Title: ENOSF1 (Mitochondrial enolase superfamily member 1), Homo sapiens [Q7L5Y1]

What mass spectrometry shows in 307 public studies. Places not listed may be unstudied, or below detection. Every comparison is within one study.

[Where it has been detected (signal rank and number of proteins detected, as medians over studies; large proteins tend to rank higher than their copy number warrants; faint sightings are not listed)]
sperm	no. 1000 of 5000 (3 studies, 530 to 1800)
bronchoalveolar lavage fluid	no. 1100 of 4600 (1 study)
prostate cancer organoids	no. 1400 of 7100 (1 study)
kidney tubulointerstitium	no. 1400 of 6800 (1 study)
colon cancer cells	no. 1400 of 6100 (1 study)
mammary xenograft tumor (Homo sapiens with Mus musculus)	no. 1700 of 8300 (1 study)
kidney cortex	no. 1300 of 4600 (2 studies, 1000 to 1500)
aortic endothelial cells	no. 1800 of 8600 (1 study)
kidney	no. 1300 of 4200 (4 studies, 840 to 2000)
brain endothelial cells	no. 2000 of 8500 (1 study)
blood	no. 1300 of 3400 (1 study)
nasal epithelium ALI culture (Homo sapiens with Severe acute respiratory syndrome coronavirus 2)	no. 1500 of 4300 (1 study)
nasal epithelium ALI culture	no. 1500 of 4300 (1 study)
AsPC-1 cells	no. 1600 of 5300 (2 studies, 1400 to 1800)
renal proximal tubular epithelial cells (Homo sapiens with BK polyomavirus)	no. 2000 of 7500 (1 study)
renal proximal tubular epithelial cells	no. 2000 of 7500 (1 study)
microglia	no. 2100 of 7200 (1 study)
air-liquid interface bronchial epithelial cultures (Homo sapiens with Rhinovirus C)	no. 1100 of 1900 (1 study)
cervical squamous cell carcinoma cells	no. 2000 of 6300 (1 study)
lung endothelial cells	no. 2400 of 8500 (1 study)
SW1463 cells	no. 2400 of 8600 (1 study)
urothelial cells	no. 2300 of 7500 (1 study)
MDA-MB-468 cells	no. 2200 of 6200 (4 studies, 1800 to 2400)
urothelial cells (Homo sapiens with BK polyomavirus)	no. 2400 of 7500 (1 study)
kidney endothelial cells	no. 2600 of 8500 (1 study)
patient-derived tumoroids	no. 2300 of 6600 (1 study)
primary hepatocytes	no. 2100 of 5400 (2 studies, 1600 to 2700)
choroid plexus organoids	no. 2300 of 6300 (1 study)
liver	no. 2000 of 4800 (18 studies, middle half 1800 to 2300)
cardiac endothelial cells	no. 2700 of 8400 (1 study)
JJN-3 cells	no. 2700 of 8400 (1 study)
tear fluid	no. 1700 of 3200 (2 studies)
mesangial cells	no. 2500 of 6800 (1 study)
monocyte-derived macrophages	no. 2100 of 5000 (4 studies, 2100 to 2200)
prostate	no. 2100 of 4700 (2 studies, 1100 to 3000)
liver spheroids	no. 2400 of 5900 (1 study)
pancreas	no. 2500 of 6300 (2 studies, 1800 to 3200)
hepatocytes	no. 2000 of 3800 (6 studies, 1400 to 3200)
A549 cells (Homo sapiens with Simian adenovirus Y25 with Severe acute respiratory syndrome coronavirus 2)	no. 2700 of 6400 (1 study)
iPSC-derived microglia	no. 2700 of 6700 (2 studies, 2500 to 3000)
exocrine pancreas	no. 2800 of 6700 (1 study)
prostate tumor orthograft (Homo sapiens with Mus musculus)	no. 1700 of 2700 (1 study)
liver endothelial cells	no. 3100 of 8400 (1 study)
SK-MEL-28 cells	no. 3600 of 11000 (1 study)
Panc 10.05 cells	no. 2500 of 5500 (1 study)
HCCLM3 cells	no. 2600 of 5800 (1 study)
kidney tubules	no. 2500 of 5000 (1 study)
colorectal tumor	no. 3200 of 8000 (2 studies, 2800 to 3500)
metastatic pancreatic ductal adenocarcinoma tumor	no. 3000 of 7000 (1 study)
retinal pigment epithelium	no. 3000 of 7100 (1 study)
GSC456 glioblastoma stem cells	no. 3000 of 7000 (1 study)
colon goblet cells	no. 3000 of 6800 (1 study)
H1299 cells	no. 3200 of 7500 (2 studies, 1600 to 4800)
esophagus	no. 2800 of 6000 (1 study)
HAP1 cells	no. 3100 of 7100 (10 studies, middle half 2700 to 3400)
iPSC-derived macrophages	no. 2700 of 5300 (3 studies, 1500 to 2800)
NCI-H660 cells	no. 3700 of 9500 (1 study)
monocyte-derived mature dendritic cells (Homo sapiens with Human alphaherpesvirus 1)	no. 2400 of 3900 (1 study)
blood platelets	no. 2500 of 4100 (1 study)
colon organoids	no. 3300 of 7500 (1 study)
Merkel cell carcinoma xenograft tumor (Homo sapiens with Mus musculus)	no. 4000 of 11000 (1 study)
QH cells	no. 2300 of 3500 (1 study)
HMy2.C1R cells	no. 3400 of 7700 (1 study)
SK-BR-3 cells	no. 2900 of 5600 (1 study)
melanoma	no. 3400 of 7400 (2 studies, 3300 to 3500)
organotypic epidermis	no. 3300 of 6700 (1 study)
OV81.2 cells	no. 3400 of 7200 (1 study)
HCT116 cells	no. 3400 of 7400 (11 studies, middle half 2800 to 4200)
SUM159PT cells	no. 3100 of 6000 (4 studies, 2800 to 3600)
head and neck squamous cell carcinoma tumor	no. 3900 of 9200 (1 study)
intestinal organoid monolayers (Homo sapiens with microbial community)	no. 3200 of 6300 (1 study)
HUVEC	no. 3800 of 8900 (2 studies, 2400 to 5200)
1BR3-hTERT cells	no. 3500 of 7400 (1 study)
blood neutrophils	no. 2900 of 5000 (1 study)
143B cells	no. 2800 of 4500 (1 study)
LS180 cells	no. 4300 of 11000 (1 study)
Caco-2 cells (Homo sapiens with Severe acute respiratory syndrome coronavirus 2)	no. 3000 of 5200 (1 study)
Kasumi-1 cells	no. 2700 of 4200 (1 study)
thyroid gland	no. 2600 of 4000 (1 study)
THP-1 cells	no. 3300 of 6300 (4 studies, 2800 to 3900)
transplanted colon organoids	no. 3400 of 6700 (1 study)
MEL202 R625G-DEG cells	no. 3700 of 7900 (1 study)
MM.1S cells	no. 3900 of 8300 (1 study)
U937 cells	no. 3600 of 7300 (1 study)
blood outgrowth endothelial cells	no. 3900 of 8300 (1 study)
TEX cells	no. 3600 of 6800 (1 study)
2-cell embryo	no. 3400 of 6100 (1 study)
RKO cells	no. 3500 of 6500 (2 studies, 2300 to 4800)
lung	no. 3700 of 7300 (4 studies, 2800 to 4200)
pancreatic cancer cells	no. 3700 of 7000 (2 studies, 3100 to 4300)
BT-474 cells	no. 3400 of 6100 (3 studies, 2900 to 5700)
HT-29 cells	no. 4200 of 9100 (3 studies, 3700 to 4800)
HEK293 Flp-In cells	no. 4100 of 8400 (1 study)
DLD-1 cells	no. 4200 of 8900 (3 studies, 4100 to 5600)
cerebral organoids	no. 3600 of 6500 (2 studies, 2800 to 4400)
pancreatic islets	no. 3400 of 5800 (2 studies, 3200 to 3600)
iPSC-derived neuronal cells	no. 3900 of 7600 (1 study)
PANC-1 cells	no. 4100 of 8500 (2 studies, 2500 to 5800)
MIA PaCa-2 cells	no. 3700 of 6500 (4 studies, 3300 to 5400)
jejunal mucosa	no. 3700 of 6400 (1 study)
SaOS-2 cells	no. 3800 of 7000 (1 study)
H460 cells	no. 3700 of 6500 (1 study)
A549 cells	no. 4100 of 7700 (10 studies, middle half 3400 to 5100)
EGI-1 cells	no. 3500 of 5800 (1 study)
cardiac organoids	no. 3800 of 6600 (1 study)
HUVEC-CS cells	no. 3600 of 5900 (1 study)
intestinal epithelial cell monolayers	no. 3500 of 5500 (1 study)
NCI-H929 cells	no. 4300 of 8500 (1 study)
LNCaP cells	no. 3800 of 6600 (3 studies, 2500 to 3800)
foreskin fibroblasts	no. 4000 of 7200 (1 study)
A375 cells	no. 4500 of 9000 (1 study)
T47D cells	no. 3500 of 5600 (1 study)
NCI-H1568 cells	no. 4000 of 7200 (1 study)
ovarian tumor	no. 4200 of 7700 (2 studies, 4100 to 4200)
lymphoma cell lines	no. 4600 of 9100 (1 study)
cholangiocytes	no. 4100 of 7500 (1 study)
A549-ACE2 cells (Homo sapiens with Severe acute respiratory syndrome-related coronavirus)	no. 3600 of 5700 (1 study)
A549-ACE2 cells (Homo sapiens with Severe acute respiratory syndrome coronavirus 2)	no. 3700 of 6000 (2 studies, 3700 to 3800)
HEK293 cells	no. 4400 of 8200 (10 studies, middle half 4200 to 4600)
AML cells	no. 3900 of 6600 (1 study)
kidney tubular epithelial cells	no. 4600 of 9200 (1 study)
MDA-MB-231 cells	no. 3800 of 6000 (10 studies, middle half 2900 to 4800)
LP-1 cells	no. 4400 of 8100 (1 study)
adrenal gland	no. 4100 of 6900 (2 studies, 3100 to 5000)
A549-ACE2 cells	no. 3800 of 6000 (2 studies)
SW620 cells	no. 4200 of 7300 (2 studies, 3700 to 4700)
Jurkat cells	no. 4300 of 7600 (6 studies, 2500 to 5800)
tumor	no. 3900 of 6200 (1 study)
colon	no. 3800 of 5800 (2 studies, 2900 to 4600)
Huh7 cells	no. 4200 of 7200 (3 studies, 2700 to 5300)
MDA-MB-231-LM2 cells	no. 3700 of 5600 (1 study)
cancer cell lines	no. 4200 of 6900 (2 studies, 4100 to 4200)
SW480 cells	no. 4400 of 7900 (5 studies, 2600 to 5900)
HEK293T cells	no. 4500 of 8100 (7 studies, 2400 to 6400)
mesenchymal stem cells	no. 4000 of 6300 (1 study)
SCaBER cells	no. 3700 of 5400 (1 study)
MCF-7 cells	no. 4300 of 7300 (10 studies, middle half 3600 to 4700)
HT-1080 cells	no. 4200 of 6900 (2 studies, 3100 to 5200)
ovarian clear cell carcinoma cells	no. 3900 of 6100 (1 study)
MV4-11 cells	no. 4600 of 8400 (2 studies, 3900 to 5400)
tumor pericytes	no. 3800 of 5600 (1 study)
myocardium	no. 3900 of 6000 (1 study)
dermal microvascular endothelial cells	no. 4100 of 6500 (1 study)
ARPE-19 cells	no. 4600 of 8300 (1 study)
VL-17A cells	no. 4000 of 6100 (1 study)
PC-3 cells	no. 4200 of 6900 (5 studies, 2800 to 5000)
breast	no. 4400 of 7300 (1 study)
articular chondrocytes	no. 4400 of 7200 (1 study)
pancreatic tumor	no. 4700 of 8200 (2 studies, 4300 to 5200)
iPSC-derived neural cells	no. 4700 of 8300 (1 study)
synovial membrane	no. 4300 of 7000 (1 study)
embryoid bodies	no. 4400 of 7200 (1 study)
differentiated neural progenitor cells	no. 4000 of 5900 (1 study)
MRC-5 cells	no. 4100 of 5900 (1 study)
cancer-associated fibroblasts	no. 4200 of 6400 (1 study)
Flp-In 293 cells	no. 4600 of 7700 (1 study)
KBM-7 cells	no. 4600 of 7500 (1 study)
hESC-derived organoids	no. 4500 of 7200 (1 study)
EBC-1 cells	no. 4500 of 7100 (1 study)
endothelial colony forming cells	no. 4900 of 8300 (1 study)
LM2 cells	no. 4500 of 7100 (1 study)
K562 cells	no. 4700 of 7700 (4 studies, 4000 to 5300)
iPSC-derived cardiomyocytes	no. 5000 of 8600 (2 studies, 2800 to 7200)
A549 cells (Homo sapiens with Influenza A virus)	no. 5000 of 8800 (2 studies, 4400 to 5700)
leukemic stem/progenitor cells	no. 4800 of 7800 (1 study)
fibroblasts	no. 4600 of 7300 (1 study)
enteroids	no. 4300 of 6300 (1 study)
fibroblasts (Homo sapiens with Murine respirovirus)	no. 4600 of 7300 (1 study)
jejunal enterocytes	no. 4300 of 6200 (1 study)
placenta barrier model	no. 4600 of 7000 (1 study)
iPSC-derived retinal pigment epithelium	no. 4700 of 7600 (1 study)
MEG-01 cells	no. 4700 of 7400 (1 study)
mobilized peripheral blood CD34+ cells	no. 5100 of 8300 (1 study)
skin organoid epidermis	no. 4700 of 7100 (1 study)
Flp-In T-REx 293 cells	no. 5100 of 8300 (1 study)
U2OS cells	no. 5200 of 8700 (2 studies, 4800 to 5600)
gastric cancer cell lines	no. 4900 of 7500 (1 study)
MCF10A cells	no. 4900 of 7400 (3 studies, 3500 to 5700)
VCaP cells	no. 4800 of 7100 (1 study)
HepG2 cells	no. 5200 of 7900 (6 studies, 2600 to 5800)
induced pluripotent stem cells	no. 5300 of 8100 (3 studies, 4900 to 6000)
LPS141 cells	no. 5400 of 8200 (1 study)
cultured cancer cells	no. 5400 of 8300 (1 study)
RC-K8 cells	no. 5300 of 7800 (1 study)
HFFF-TERT fibroblasts (Homo sapiens with Human betaherpesvirus 5)	no. 5300 of 7800 (1 study)
prostate cancer cells	no. 5900 of 9600 (1 study)
H441 cells	no. 5300 of 7700 (2 studies, 5300 to 5400)
PSN1 cells	no. 5700 of 8900 (1 study)
BT-20 cells	no. 5500 of 8100 (1 study)
SH-SY5Y cells	no. 5700 of 8400 (1 study)
trophectoderm-like cells	no. 5800 of 8600 (1 study)
1321N1 cells	no. 6500 of 11000 (1 study)
lentoid bodies	no. 6000 of 8700 (1 study)

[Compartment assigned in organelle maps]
cytosol (UniProt gives mitochondrion)	NCI-H2009 cells, HEK293 cells, SGBS preadipocytes

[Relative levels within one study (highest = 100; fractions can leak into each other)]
kidney cancer cell lines 100, soft tissue cancer cell lines 90, endometrium cancer cell lines 85, pancreas cancer cell lines 76, down to thyroid cancer cells 27
HCC1143 cells 100, SUM149PT cells 96, MDA-MB-157 cells 95, HCC1419 cells 92, down to T47D cells 52
HCC2157 cells 100, MDA-MB-468 cells 93, HCC1937 cells 74, HCC1599 cells 64, down to SUM185PE cells 48
G-361 cells 100, SK-MEL-3 cells 42, SH-4 cells 31, SK-MEL-1 cells 13, down to RPMI-7951 cells 7
COG-LL-317 cells 100, COG-LL-332h cells 60, KARPAS-45 cells 59, MOLT-16 cells 53, down to NALM-16 cells 11
HCT116 cells 100, HEK293T cells 32, RPE1 cells 27, U2OS cells 14
PLC/PRF/5 cells 100, HuH-1 cells 63, HLF cells 31, PH5CH hepatocytes 25, down to Huh7 cells 2
AsPC-1 cells 100, Panc 10.05 cells 53, MIA PaCa-2 cells 27, HPAC cells 19, down to SW1990 cells 9
PLC/PRF/5 cells 100, HuH-1 cells 63, PH5CH-LTm cells 39, PH5CM-LTb1 cells 37, down to Huh7 cells 2

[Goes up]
EBV infection (4 days) vs uninfected — primary B cells isolated from human peripheral blood and cultured — 1.8× (n=3)
EBV infection (7 days) vs uninfected — primary B cells isolated from human peripheral blood and cultured — 2.9× (n=3)
EBV infection (14 days) vs uninfected — primary B cells isolated from human peripheral blood and cultured — 3.7× (n=3)
EBV infection (28 days) vs uninfected — primary B cells isolated from human peripheral blood and cultured — 4.1× (n=3)
SARS-CoV-2 infection (24 h) vs mock — human Calu-3 cells — 1.6× (n=3)
conversion into adipocyte-like cells vs non-converted fibroblasts — normal human dermal fibroblasts cultured in vitro — 3.7× (n=6)
rosiglitazone vs solvent control — adipocytes differentiated in culture from stromal vascular fraction cells of human subcutaneous adipose tissue — 1.5× (n=7)
gefitinib-resistant HCC827/GR vs parental HCC827 — human HCC827 lung adenocarcinoma cells — 2.8× (n=3)
BRG1 knockout after 8 months vs early time point — human HCT116 colorectal cancer cells — 1.8× (n=2)
NDUFA8 knockout vs wild type — human HEK293T cells — 2.5× (n=3)
LNCaP prostate cancer cells vs benign RWPE-1 cells, both in MEM — human LNCaP prostate cancer cells vs human RWPE-1 benign prostate epithelial cells — 1.7× (n=3)
CAF-induced MDSC vs immature dendritic cells — monocyte-derived myeloid cells from healthy human blood donors — quantified only in CAF-induced MDSC (n=3)
day 59 duct-like organoids vs day 13 pancreatic progenitors — pancreatic cells differentiated in vitro from human embryonic stem cell line HUES8 — 1.9× (n=3)
PMA-differentiated M0 macrophages vs undifferentiated THP-1 monocytes — PMA-differentiated human THP-1 macrophages vs human THP-1 cells — 1.7× (n=3)

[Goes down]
term vs second trimester gestation — extracellular vesicles isolated from human amniotic fluid — 3.6× (n=6)
bone marrow (immature) reticulocytes vs circulating reticulocytes — human bone marrow reticulocytes vs human circulating reticulocytes isolated from peripheral blood — 2.3× (n=4)
cortical organoids (IDMA medium) vs undifferentiated iPSCs — 10-week cortical organoids differentiated from human induced pluripotent stem cells vs human induced pluripotent stem cells (UCLiOO017-A-1 line) — quantified only in iPSC (n=3)
invasive carcinoma vs FOXJ1-negative epithelium — laser-microdissected epithelial cells from human fallopian tube lesions and high-grade serous carcinoma — 3.7× (n=6)
auranofin vs untreated control — human HCT116 colorectal carcinoma cells — 1.9× (n=3)
chronic heat stress 39 °C for 4 days vs 37 °C, wild type — human HEK293T cells — 3× (n=3)
NDUFB10 knockout vs wild type — human HEK293T cells — quantified only in wild type (n=3)
Ngn2-induced neurons (18 days) vs hiPSCs — human hiPSC-derived Ngn2-induced neurons vs human hiPSCs — 3.2× (n=2)
day 8 vs day 0 of neuronal differentiation — H9 human embryonic stem cells differentiating into induced neurons by NGN2 induction — 1.4× (n=2)
day 10 vs day 0 of neuronal differentiation — H9 human embryonic stem cells differentiating into induced neurons by NGN2 induction — 1.6× (n=2)
day 12 vs day 0 of neuronal differentiation — H9 human embryonic stem cells differentiating into induced neurons by NGN2 induction — 1.9× (n=2)
iPSC 201B7 vs parental dermal fibroblasts — human induced pluripotent stem cells 201B7 vs human dermal fibroblasts HDF1388 in culture — 1.9× (n=3)
day 60 vs day 5 of maturation, cTnC D65A mutant — human iPSC-derived cardiomyocytes — 3.4× (n=3)
day 4 of differentiation vs day 0 iPSCs — human Ff-I01 iPSCs differentiated into hepatocyte-like cells in 2D culture — 2.3× (n=2)
day 7 of differentiation vs day 0 iPSCs — human Ff-I01 iPSCs differentiated into hepatocyte-like cells in 2D culture — 4.2× (n=3)
day 9 of differentiation vs day 0 iPSCs — human Ff-I01 iPSCs differentiated into hepatocyte-like cells in 2D culture — 3.3× (n=3)
day 11 of differentiation vs day 0 iPSCs — human Ff-I01 iPSCs differentiated into hepatocyte-like cells in 2D culture — 3.7× (n=3); this study has 3 more such comparisons
erdafitinib-resistant vs parental — human JMSU1 bladder cancer cells — 1.8× (n=3)
hepatocellular carcinoma tumor vs adjacent non-tumor tissue — liver tissue from patients with hepatocellular carcinoma — 2.7× (n=124)
lymphocyte-rich hepatocellular carcinoma vs adjacent normal tissue — formalin-fixed paraffin-embedded liver tissue from patients with hepatocellular carcinoma — 2.3× (n=13)
hepatocellular carcinoma tumor vs adjacent non-tumorous liver — immune cell-depleted cell pellets (tumor, hepatocyte and stromal cells) from liver tissue of patients with hepatocellular carcinoma — 3.2× (n=29)
large cell neuroendocrine carcinoma vs adenocarcinoma — early-stage non-small cell lung cancer tumours — 1.5× (n=10)
100 nM crenolanib vs DMSO control — human MOLM-14 acute myeloid leukemia cells — 1.5× (n=3)
M1 polarization (LPS + IFN-gamma) vs M2 polarization (IL-4 + IL-13) — in vitro polarized macrophages derived from blood monocytes of healthy donors — 4.2× (n=3)
JNJ-64619178 plus indisulam (96 h) vs DMSO — human PSN1 pancreatic cancer cells — 1.8× (n=8)
day 8 vs day 0 of neuronal induction, 3D culture — human ReNcell neural stem cells differentiated into neurons — 1.5× (n=2)
day 18 vs day 0 of neuronal induction, 3D culture — human ReNcell neural stem cells differentiated into neurons — 1.9× (n=2)
48 h after enzymatic dissociation vs undissociated monolayer — human induced pluripotent stem cell-derived retinal pigment epithelium monolayers — 1.6× (n=3)
500 nM decitabine vs untreated — human SKOV3-IP1 ovarian cancer cells — quantified only in control (n=3)

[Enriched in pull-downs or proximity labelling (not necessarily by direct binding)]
p62 pull-down vs IgG control, untreated cells — anti-p62 immunoprecipitates from human A549 cells vs IgG control immunoprecipitates from human A549 cells — quantified only in p62 IP untreated (n=4)

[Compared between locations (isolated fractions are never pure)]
nucleus vs cytosol, resting cells — Homo sapiens CD4+ T cells — 2.6× lower (n=3)
membrane/organelle fraction vs cytosol, resting cells — Homo sapiens CD4+ T cells — 2.9× lower (n=3)
HepG2 cells vs PH5CH hepatocytes — Homo sapiens — 1.7× lower (n=3)